== Homo sapiens EPOP (Elongin BC and Polycomb repressive complex 2-associated protein) ==

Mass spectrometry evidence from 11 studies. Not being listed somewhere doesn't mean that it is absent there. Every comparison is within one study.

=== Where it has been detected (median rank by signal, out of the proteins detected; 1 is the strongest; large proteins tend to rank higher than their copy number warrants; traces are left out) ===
- A2780 cells — rank 1400 of 7300 (1 study)
- VL-17A cells — rank 3800 of 6100 (1 study)

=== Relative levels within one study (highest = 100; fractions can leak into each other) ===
- haematopoietic and lymphoid cancer cell lines 100, stomach cancer cell lines 43, prostate cancer cell lines 41, pleura cancer cell lines 35, down to thyroid cancer cells 10

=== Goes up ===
- gefitinib-resistant HCC827/GR vs parental HCC827, in human HCC827 lung adenocarcinoma cells: quantified only in GR resistant (n=3)

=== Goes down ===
- auxin-induced UPF1 depletion (24 h) vs DMSO, in human HCT116 cells with auxin-inducible degron-tagged UPF1: 2.3× (n=4)

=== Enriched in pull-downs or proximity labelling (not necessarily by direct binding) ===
- EZH2 pull-down vs IgG control, in anti-EZH2 pull-downs from human DIPG007 diffuse midline glioma cells vs anti-IgG control pull-downs from human DIPG007 diffuse midline glioma cells: quantified only in EZH2 IP (n=3)
- EPOP wild-type pull-down vs GFP alone, in anti-FLAG pull-downs from human HEK293 cells stably expressing FLAG-HA-EPOP vs anti-FLAG pull-downs from human HEK293 cells stably expressing FLAG-HA-GFP: 82× (n=4)
- EPOP L40A pull-down vs GFP alone, in anti-FLAG pull-downs from human HEK293 cells stably expressing FLAG-HA-EPOP vs anti-FLAG pull-downs from human HEK293 cells stably expressing FLAG-HA-GFP: 89× (n=4)
- EPOP C-terminal mutant pull-down vs GFP alone, in anti-FLAG pull-downs from human HEK293 cells stably expressing FLAG-HA-EPOP vs anti-FLAG pull-downs from human HEK293 cells stably expressing FLAG-HA-GFP: 130× (n=4)
- FLAG-STREP-Elongin-C/MYC-Elongin-B pull-down vs FLAG-STREP empty vector pull-down, in anti-FLAG/STREP affinity purifications from human HEK293T cells: quantified only in Elongin-C bait (n=3)
- anti-EZH2 pull-down vs IgG control, in immunoprecipitates from human LM MEL45 melanoma cells: quantified only in EZH2 IP (n=3)
- EZH2 ProtA-TurboID vs IgG control, after DMSO, in human NCI-H69 small cell lung cancer cells: 72× (n=3)

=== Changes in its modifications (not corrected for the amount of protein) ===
- S15 phosphorylation (A6NHQ4): copanlisib plus subasumstat (24 h) vs vehicle control (24 h), in human pancreatic ductal adenocarcinoma cells: 2.1× lower (n=3)